TSPO – Uncharacterized protein, Gallus gallus

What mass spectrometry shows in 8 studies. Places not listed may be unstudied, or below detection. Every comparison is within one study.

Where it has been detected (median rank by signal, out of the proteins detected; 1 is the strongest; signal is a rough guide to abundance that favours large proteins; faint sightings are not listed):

- liver — no. 890 of 5300 (1 study)
- chondrogenic micromass culture — no. 1400 of 5900 (1 study)
- midbrain — no. 2900 of 5800 (1 study)
- brain — no. 3100 of 6300 (1 study)
- bursa of Fabricius (Gallus gallus with Reticuloendotheliosis virus) — no. 3200 of 5600 (1 study)
- DT40 cells — no. 3100 of 5100 (2 studies, 2600 to 3600)

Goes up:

- day 15 vs day 1 of chondrogenic culture, in chondrogenic micromass cultures from chicken embryonic limb bud chondroprogenitor cells: 2-fold (n=3)
- day 6 vs day 1 of chondrogenic culture, in chondrogenic micromass cultures from chicken embryonic limb bud chondroprogenitor cells: 1.7-fold (n=3)

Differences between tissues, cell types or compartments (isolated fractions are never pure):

- migrasomes (collagen) vs cell body, in Gallus gallus embryo cells: 1.4-fold higher (n=3)